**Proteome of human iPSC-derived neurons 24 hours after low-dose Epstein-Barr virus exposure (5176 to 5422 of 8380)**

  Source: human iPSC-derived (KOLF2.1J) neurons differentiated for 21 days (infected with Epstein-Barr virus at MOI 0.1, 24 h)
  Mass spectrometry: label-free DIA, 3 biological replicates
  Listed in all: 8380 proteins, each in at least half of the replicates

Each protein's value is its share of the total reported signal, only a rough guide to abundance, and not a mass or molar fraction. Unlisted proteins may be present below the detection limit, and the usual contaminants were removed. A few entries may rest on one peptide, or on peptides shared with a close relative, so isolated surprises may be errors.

COX11 (Cytochrome c oxidase assembly protein COX11, mitochondrial): 8.9 ppm; CDK2 (Cyclin-dependent kinase 2): 8.9 ppm; ACVR1 (Activin receptor type-1): 8.9 ppm; UHRF2 (E3 ubiquitin-protein ligase UHRF2): 8.9 ppm; TCF20 (Transcription factor 20): 8.9 ppm; BMERB1 (bMERB domain-containing protein 1): 8.9 ppm; POP4 (Ribonuclease P protein subunit p29): 8.9 ppm; CCDC9 (Coiled-coil domain-containing protein 9): 8.9 ppm.
MSANTD2 (Myb/SANT-like DNA-binding domain-containing protein 2): 8.9 ppm; SGSM2 (Small G protein signaling modulator 2): 8.9 ppm; MRI1 (Methylthioribose-1-phosphate isomerase): 8.9 ppm; UBXN2B (UBX domain-containing protein 2B): 8.9 ppm; KEAP1 (Kelch-like ECH-associated protein 1): 8.9 ppm; NCOA2 (Nuclear receptor coactivator 2): 8.9 ppm; GFRA1 (GDNF family receptor alpha-1): 8.9 ppm; AP5M1 (AP-5 complex subunit mu-1): 8.9 ppm.
KCNMA1 (Calcium-activated potassium channel subunit alpha-1): 8.8 ppm; CMBL (Carboxymethylenebutenolidase homolog): 8.8 ppm; SLC36A1 (Proton-coupled amino acid transporter 1): 8.8 ppm; LIG1 (DNA ligase 1): 8.8 ppm; TMEM259 (Membralin): 8.8 ppm; FAT1 (Protocadherin Fat 1): 8.8 ppm; MORN4 (MORN repeat-containing protein 4): 8.8 ppm; FAM110B (Protein FAM110B): 8.8 ppm.
CHKB (Choline/ethanolamine kinase): 8.8 ppm; LPP (Lipoma-preferred partner): 8.8 ppm; PARN (Poly(A)-specific ribonuclease PARN): 8.8 ppm; RBAK/ZNF22/ZNF605/… (RB-associated KRAB zinc finger protein): 8.8 ppm; URB2 (Unhealthy ribosome biogenesis protein 2 homolog): 8.8 ppm; COQ3 (Ubiquinone biosynthesis O-methyltransferase, mitochondrial): 8.8 ppm; PIAS1 (E3 SUMO-protein ligase PIAS1): 8.8 ppm; GTF2E1 (General transcription factor IIE subunit 1): 8.8 ppm.
WRAP53 (Telomerase Cajal body protein 1): 8.8 ppm; LARP4 (La-related protein 4): 8.8 ppm; SEPHS2 (Selenide, water dikinase 2): 8.8 ppm; CIAO3 (Cytosolic iron-sulfur assembly component 3): 8.8 ppm; UBE2H (Ubiquitin-conjugating enzyme E2 H): 8.8 ppm; SIAE (Sialate O-acetylesterase): 8.7 ppm; ZC3H18 (Zinc finger CCCH domain-containing protein 18): 8.7 ppm; EPAS1 (Endothelial PAS domain-containing protein 1): 8.7 ppm.
SGTB (Small glutamine-rich tetratricopeptide repeat-containing protein beta): 8.7 ppm; RPH3A (Rabphilin-3A): 8.7 ppm; NDUFAF6 (NADH dehydrogenase (ubiquinone) complex I, assembly factor 6): 8.7 ppm; YEATS4 (YEATS domain-containing protein 4): 8.7 ppm; TIMM13 (Mitochondrial import inner membrane translocase subunit Tim13): 8.7 ppm; PARS2 (Probable proline--tRNA ligase, mitochondrial): 8.7 ppm; CASP9 (Caspase-9): 8.7 ppm; CASZ1 (Zinc finger protein castor homolog 1): 8.7 ppm.
CYP20A1 (Cytochrome P450 20A1): 8.7 ppm; DGAT1 (Diacylglycerol O-acyltransferase 1): 8.7 ppm; MMP3 (Stromelysin-1): 8.7 ppm, detected in 2 of 3; FRMD4B (FERM domain-containing protein 4B): 8.7 ppm; MGAT2 (Alpha-1,6-mannosyl-glycoprotein 2-beta-N-acetylglucosaminyltransferase): 8.7 ppm; HMGN5 (High mobility group nucleosome-binding domain-containing protein 5): 8.7 ppm; NDC1 (Nucleoporin NDC1): 8.7 ppm; NMT2 (Glycylpeptide N-tetradecanoyltransferase 2): 8.7 ppm.
VARS2 (Valine--tRNA ligase, mitochondrial): 8.7 ppm; HDAC8 (Histone deacetylase 8): 8.7 ppm; XYLT1 (Xylosyltransferase 1): 8.7 ppm; COX18 (Cytochrome c oxidase assembly protein COX18, mitochondrial): 8.7 ppm; KCND3 (A-type voltage-gated potassium channel KCND3): 8.7 ppm; DHODH (Dihydroorotate dehydrogenase (quinone), mitochondrial): 8.7 ppm; TMEM106B (Transmembrane protein 106B): 8.7 ppm; MAGED1 (Melanoma-associated antigen D1): 8.7 ppm.
MEGF8 (Multiple epidermal growth factor-like domains protein 8): 8.7 ppm; PHKA2 (Phosphorylase b kinase regulatory subunit alpha, liver isoform): 8.6 ppm; DNAAF10 (Dynein axonemal assembly factor 10): 8.6 ppm; STAMBPL1 (AMSH-like protease): 8.6 ppm; NDUFA3 (NADH dehydrogenase [ubiquinone] 1 alpha subcomplex subunit 3): 8.6 ppm; DPP10 (Inactive dipeptidyl peptidase 10): 8.6 ppm; BRMS1L (Breast cancer metastasis-suppressor 1-like protein): 8.6 ppm; MIEN1 (Migration and invasion enhancer 1): 8.6 ppm, detected in 2 of 3.
FLCN (Folliculin): 8.6 ppm; HSPG2 (Basement membrane-specific heparan sulfate proteoglycan core protein): 8.6 ppm, detected in 2 of 3; SMARCD2 (SWI/SNF-related matrix-associated actin-dependent regulator of chromatin subfamily D member 2): 8.6 ppm; NFYC (Nuclear transcription factor Y subunit gamma): 8.6 ppm; ABTB3 (Ankyrin repeat- and BTB/POZ domain-containing protein 3): 8.6 ppm; ERCC3 (General transcription and DNA repair factor IIH helicase/translocase subunit XPB): 8.6 ppm; MALT1 (Mucosa-associated lymphoid tissue lymphoma translocation protein 1): 8.6 ppm; VPS72 (Vacuolar protein sorting-associated protein 72 homolog): 8.6 ppm.
INTS8 (Integrator complex subunit 8): 8.6 ppm; ZC3HAV1 (Zinc finger CCCH-type antiviral protein 1): 8.5 ppm; RING1 (E3 ubiquitin-protein ligase RING1): 8.5 ppm; SMG5 (Nonsense-mediated mRNA decay factor SMG5): 8.5 ppm; GARNL3 (GTPase-activating Rap/Ran-GAP domain-like protein 3): 8.5 ppm; KCTD8 (BTB/POZ domain-containing protein KCTD8): 8.5 ppm; POLR3A (DNA-directed RNA polymerase III subunit RPC1): 8.5 ppm; SEMA4F (Semaphorin-4F): 8.5 ppm.
MAPK8IP2 (C-Jun-amino-terminal kinase-interacting protein 2): 8.5 ppm; LIG4 (DNA ligase 4): 8.5 ppm; ETNK1 (Ethanolamine kinase 1): 8.5 ppm; DNTTIP2 (Deoxynucleotidyltransferase terminal-interacting protein 2): 8.5 ppm; WDR4 (tRNA (guanine-N(7)-)-methyltransferase non-catalytic subunit WDR4): 8.5 ppm; PRKCG (Protein kinase C gamma type): 8.5 ppm; GRPEL2 (GrpE protein homolog 2, mitochondrial): 8.5 ppm; ABCB8 (Mitochondrial potassium channel ATP-binding subunit): 8.5 ppm.
NUDT9 (ADP-ribose pyrophosphatase, mitochondrial): 8.5 ppm; F2R (Proteinase-activated receptor 1): 8.5 ppm; LRRC49 (Leucine-rich repeat-containing protein 49): 8.4 ppm; ABCG1 (ATP-binding cassette sub-family G member 1): 8.4 ppm; TPST1 (Protein-tyrosine sulfotransferase 1): 8.4 ppm; UQCRB (Cytochrome b-c1 complex subunit 7): 8.4 ppm; WAPL (Wings apart-like protein homolog): 8.4 ppm; RPL26L1 (Ribosomal protein uL24-like): 8.4 ppm.
RCE1 (CAAX prenyl protease 2): 8.4 ppm; GDPGP1 (GDP-D-glucose phosphorylase 1): 8.4 ppm; INF2 (Inverted formin-2): 8.4 ppm; SMC4 (Structural maintenance of chromosomes protein 4): 8.4 ppm; NOCT (Nocturnin): 8.4 ppm; DGCR2 (Integral membrane protein DGCR2/IDD): 8.4 ppm; PFKFB2 (6-phosphofructo-2-kinase/fructose-2,6-bisphosphatase 2): 8.4 ppm; PTCD1 (Pentatricopeptide repeat-containing protein 1, mitochondrial): 8.4 ppm.
PKLR (Pyruvate kinase PKLR): 8.4 ppm; SMARCAL1 (SWI/SNF-related matrix-associated actin-dependent regulator of chromatin subfamily A-like protein 1): 8.4 ppm; INTS10 (Integrator complex subunit 10): 8.4 ppm; DOC2B (Double C2-like domain-containing protein beta): 8.3 ppm; NMRK1 (Nicotinamide riboside kinase 1): 8.3 ppm; CCDC71 (Coiled-coil domain-containing protein 71): 8.3 ppm; WTAP (Pre-mRNA-splicing regulator WTAP): 8.3 ppm; XKR6 (XK-related protein 6): 8.3 ppm.
PISD (Phosphatidylserine decarboxylase proenzyme, mitochondrial): 8.3 ppm; MPV17L2 (Mpv17-like protein 2): 8.3 ppm; PARVA (Alpha-parvin): 8.3 ppm; ZNF316 (Zinc finger protein 316): 8.3 ppm; SLC25A33 (Solute carrier family 25 member 33): 8.3 ppm; TTPAL (Alpha-tocopherol transfer protein-like): 8.3 ppm; PORCN (Protein-serine O-palmitoleoyltransferase porcupine): 8.3 ppm; PCTP (Phosphatidylcholine transfer protein): 8.3 ppm.
GTF2E2 (Transcription initiation factor IIE subunit beta): 8.3 ppm; WDR81 (WD repeat-containing protein 81): 8.3 ppm; CCDC174 (Coiled-coil domain-containing protein 174): 8.3 ppm; POLD2 (DNA polymerase delta subunit 2): 8.3 ppm; VAMP7 (Vesicle-associated membrane protein 7): 8.3 ppm; DNAJC30 (DnaJ homolog subfamily C member 30, mitochondrial): 8.3 ppm; TTN/ZC3H13 (Titin): 8.3 ppm; NKAP (NF-kappa-B-activating protein): 8.3 ppm.
UBR7 (Putative E3 ubiquitin-protein ligase UBR7): 8.3 ppm; PPFIBP1/PPFIBP2 (Liprin-beta-1): 8.3 ppm; MPV17 (Mitochondrial inner membrane protein Mpv17): 8.2 ppm; NSMCE1 (Non-structural maintenance of chromosomes element 1 homolog): 8.2 ppm; MGAT5 (Alpha-1,6-mannosylglycoprotein 6-beta-N-acetylglucosaminyltransferase A): 8.2 ppm; CBR4 (3-oxoacyl-[acyl-carrier-protein] reductase): 8.2 ppm; RAI1 (Retinoic acid-induced protein 1): 8.2 ppm; PPP4R2 (Serine/threonine-protein phosphatase 4 regulatory subunit 2): 8.2 ppm.
SMC6 (Structural maintenance of chromosomes protein 6): 8.2 ppm; UTP25 (U3 small nucleolar RNA-associated protein 25 homolog): 8.2 ppm; FASTKD1 (FAST kinase domain-containing protein 1, mitochondrial): 8.2 ppm; SLX9 (Ribosome biogenesis protein SLX9 homolog): 8.2 ppm; AP5B1 (AP-5 complex subunit beta-1): 8.2 ppm; TYW5 (tRNA wybutosine-synthesizing protein 5): 8.2 ppm; CDH10 (Cadherin-10): 8.2 ppm; CPS1 (Carbamoyl-phosphate synthase [ammonia], mitochondrial): 8.2 ppm.
PRSS35 (Inactive serine protease 35): 8.2 ppm; APH1A (Gamma-secretase subunit APH-1A): 8.2 ppm; AKAP8 (A-kinase anchor protein 8): 8.1 ppm; EEIG2 (EEIG family member 2): 8.1 ppm; ST8SIA3 (Alpha-N-acetylneuraminate alpha-2,8-sialyltransferase ST8SIA3): 8.1 ppm; TTC13 (Tetratricopeptide repeat protein 13): 8.1 ppm; TPBGL (Trophoblast glycoprotein-like): 8.1 ppm; BMP3 (Bone morphogenetic protein 3): 8.1 ppm.
DOP1A (Protein DOP1A): 8.1 ppm; TRAF4 (TNF receptor-associated factor 4): 8.1 ppm; PHF1 (PHD finger protein 1): 8.1 ppm; NMNAT1 (Nicotinamide/nicotinic acid mononucleotide adenylyltransferase 1): 8.1 ppm; TMED3 (Transmembrane emp24 domain-containing protein 3): 8.1 ppm; LAPTM4A (Lysosomal-associated transmembrane protein 4A): 8.1 ppm; LRP11 (Low-density lipoprotein receptor-related protein 11): 8.1 ppm; SAAL1 (Protein SAAL1): 8.1 ppm.
SGSM3 (Small G protein signaling modulator 3): 8.1 ppm; FSAF1 (40S small subunit processome assembly factor 1): 8.1 ppm; TANGO6 (Transport and Golgi organization protein 6 homolog): 8.1 ppm; DPH2 (2-(3-amino-3-carboxypropyl)histidine synthase subunit 2): 8.1 ppm; TPGS2 (Tubulin polyglutamylase complex subunit 2): 8.1 ppm; GNL3L (Guanine nucleotide-binding protein-like 3-like protein): 8.1 ppm; SDF2L1 (Stromal cell-derived factor 2-like protein 1): 8.1 ppm; KCND2 (A-type voltage-gated potassium channel KCND2): 8 ppm.
PHF21A (PHD finger protein 21A): 8 ppm; SENP8 (Sentrin-specific protease 8): 8 ppm; OSCP1 (Protein OSCP1): 8 ppm; CAMKK1 (Calcium/calmodulin-dependent protein kinase kinase 1): 8 ppm; SFXN2 (Sideroflexin-2): 8 ppm; RNF126 (E3 ubiquitin-protein ligase RNF126): 8 ppm; NOB1 (RNA-binding protein NOB1): 8 ppm; TMEM120B (Transmembrane protein 120B): 8 ppm.
TMEM41A (Transmembrane protein 41A): 8 ppm; DGKZ (Diacylglycerol kinase zeta): 8 ppm; EHMT1 (Histone-lysine N-methyltransferase EHMT1): 8 ppm; SLC30A6 (Zinc transporter 6): 8 ppm; POLRMT (DNA-directed RNA polymerase, mitochondrial): 8 ppm; MCM3AP (Germinal-center associated nuclear protein): 8 ppm; PLPPR4 (Phospholipid phosphatase-related protein type 4): 8 ppm; RAD54L2 (Helicase ARIP4): 8 ppm.
LYRM1 (LYR motif-containing protein 1): 8 ppm; GNB1L (Guanine nucleotide-binding protein subunit beta-like protein 1): 8 ppm; CYBC1 (Cytochrome b-245 chaperone 1): 8 ppm; NADSYN1 (Glutamine-dependent NAD(+) synthetase): 8 ppm; BEND3 (BEN domain-containing protein 3): 8 ppm; IP6K1 (Inositol hexakisphosphate kinase 1): 8 ppm; STX17 (Syntaxin-17): 8 ppm; TK2 (Thymidine kinase 2, mitochondrial): 8 ppm.
BOD1L1 (Biorientation of chromosomes in cell division protein 1-like 1): 8 ppm; HPS6 (BLOC-2 complex member HPS6): 8 ppm; DENND1A (DENN domain-containing protein 1A): 8 ppm; RARS2 (Probable arginine--tRNA ligase, mitochondrial): 8 ppm; MAPKAPK2 (MAP kinase-activated protein kinase 2): 8 ppm; FCHSD2 (F-BAR and double SH3 domains protein 2): 7.9 ppm; SLC25A26 (Mitochondrial S-adenosylmethionine carrier protein): 7.9 ppm; CMPK2 (UMP-CMP kinase 2, mitochondrial): 7.9 ppm.
NAV2 (Neuron navigator 2): 7.9 ppm; CCDC158 (Coiled-coil domain-containing protein 158): 7.9 ppm; PAK1IP1 (p21-activated protein kinase-interacting protein 1): 7.9 ppm; SSH1 (Protein phosphatase Slingshot homolog 1): 7.9 ppm; CHODL (Chondrolectin): 7.9 ppm; INTS4 (Integrator complex subunit 4): 7.9 ppm; ZNF462 (Zinc finger protein 462): 7.9 ppm; ABHD13 (Protein ABHD13): 7.9 ppm.
GOLGA4 (Golgin subfamily A member 4): 7.9 ppm; RRAS (Ras-related protein R-Ras): 7.9 ppm; THOC7 (THO complex subunit 7): 7.9 ppm; CENPA (Histone H3-like centromeric protein A): 7.9 ppm; ARFIP1 (Arfaptin-1): 7.9 ppm; RPS6KC1 (Ribosomal protein S6 kinase delta-1): 7.9 ppm; ASPHD2 (Aspartate beta-hydroxylase domain-containing protein 2): 7.9 ppm; PLSCR3 (Phospholipid scramblase 3): 7.9 ppm.
CLCN7 (H(+)/Cl(-) exchange transporter 7): 7.9 ppm; FXYD6 (FXYD domain-containing ion transport regulator 6): 7.9 ppm; SLC38A7 (Sodium-coupled neutral amino acid transporter 7): 7.9 ppm; PALM2AKAP2 (PALM2-AKAP2 fusion protein): 7.9 ppm; APPL2 (DCC-interacting protein 13-beta): 7.9 ppm; NCAPG (Condensin complex subunit 3): 7.9 ppm; MRTFB/MRTFA/MYOCD (Myocardin-related transcription factor B): 7.9 ppm; NECAB1 (N-terminal EF-hand calcium-binding protein 1): 7.8 ppm.
ERGIC3 (Endoplasmic reticulum-Golgi intermediate compartment protein 3): 7.8 ppm; TBC1D25 (TBC1 domain family member 25): 7.8 ppm; EBAG9 (Receptor-binding cancer antigen expressed on SiSo cells): 7.8 ppm; ATG2A (Autophagy-related protein 2 homolog A): 7.8 ppm; ROCK1 (Rho-associated protein kinase 1): 7.8 ppm; FBXO38 (F-box only protein 38): 7.8 ppm; ISCU (Iron-sulfur cluster assembly enzyme ISCU): 7.8 ppm; SNAP29 (Synaptosomal-associated protein 29): 7.8 ppm.
RNF41 (E3 ubiquitin-protein ligase NRDP1): 7.8 ppm; TVP23C/TVP23B (Golgi apparatus membrane protein TVP23 homolog C): 7.8 ppm; CDK17 (Cyclin-dependent kinase 17): 7.8 ppm; DHX40 (Probable ATP-dependent RNA helicase DHX40): 7.8 ppm; SLC37A3 (Sugar phosphate exchanger 3): 7.8 ppm; INTS6 (Integrator complex subunit 6): 7.8 ppm; RPP38 (Ribonuclease P protein subunit p38): 7.8 ppm.